# Anti-MYB chromatin immunoprecipitation from human Jurkat cells after dTAG degradation of tagged MYB versus DMSO

Jurkat is a human T-cell acute lymphoblastic leukaemia line, and MYB is a transcription factor that drives blood-cell gene programmes and is important in this leukaemia. Here MYB carries an FKBP12-derived degron tag, so a dTAG degrader compound can recruit a ubiquitin ligase and send the tagged protein to the proteasome within hours. Chromatin was crosslinked and immunoprecipitated with an anti-MYB antibody from degrader-treated or DMSO-treated cells, and co-purifying proteins were measured by label-free mass spectrometry.

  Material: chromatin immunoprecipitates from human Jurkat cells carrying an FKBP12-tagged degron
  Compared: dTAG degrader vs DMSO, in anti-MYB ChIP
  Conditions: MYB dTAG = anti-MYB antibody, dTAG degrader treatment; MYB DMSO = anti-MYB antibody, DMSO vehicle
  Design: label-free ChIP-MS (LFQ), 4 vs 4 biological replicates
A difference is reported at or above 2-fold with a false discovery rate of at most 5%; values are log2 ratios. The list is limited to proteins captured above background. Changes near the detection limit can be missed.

Of 162 proteins compared, none was higher and 1 lower in “MYB dTAG” than in “MYB DMSO”.

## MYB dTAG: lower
gene_name,protein,log2_ratio,consistent_replicates
MYB,Transcriptional activator Myb,-6.5,3/3

MYB, the immunoprecipitated bait, drops sharply after degrader treatment, which confirms that the degron worked. Almost nothing else in the immunoprecipitate fell clearly, so most co-purified proteins were recovered at similar levels whether or not MYB was present.